# CG11583 – Ribosome biogenesis protein BRX1 homolog, Drosophila melanogaster

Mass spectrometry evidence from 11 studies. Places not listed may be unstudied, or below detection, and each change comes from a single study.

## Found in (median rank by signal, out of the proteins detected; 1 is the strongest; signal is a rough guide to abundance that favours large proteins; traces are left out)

- S2R+ cells	rank 1800 of 4200 (1 study)
- larva	rank 2700 of 5100 (2 studies, 2700 to 2800)
- prepupa	rank 3400 of 6900 (1 study)
- testis	rank 3600 of 5700 (1 study)

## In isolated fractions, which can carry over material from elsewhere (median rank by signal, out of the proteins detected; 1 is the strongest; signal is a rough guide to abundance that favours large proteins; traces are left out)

- Kc167 cells, nucleus	rank 270 of 3600 (1 study)
- L2-4 cells, final pellet	rank 370 of 3300 (1 study)
- embryo, nucleus	rank 710 of 3600 (1 study)
- L2-4 cells, chromatin	rank 840 of 3400 (1 study)
- L2-4 cells, membranes	rank 940 of 3900 (1 study)
- L2-4 cells, cytoplasm	rank 940 of 3300 (1 study)
- L2-4 cells, soluble nuclear extract	rank 1100 of 3800 (1 study)

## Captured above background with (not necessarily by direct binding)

- anti-protein A pull-downs from cryo-milled Drosophila melanogaster embryos; NTAP-Ph pull-down vs mock pull-down: 4.5-fold (n=3)
- anti-GFP pull-downs from ovaries of transgenic Drosophila melanogaster flies; Vasa-GFP pull-down vs GFP alone: quantified only in Vasa (n=3)
- anti-FLAG pull-downs from Drosophila melanogaster ovaries; H2A.Z-FlagHA pull-down vs control pull-down: quantified only in H2A.Z bait (n=3)
- oligo-dT polyA+ RNA pull-downs from Drosophila S2 cells; UV crosslinked vs non-crosslinked: 15-fold (n=3)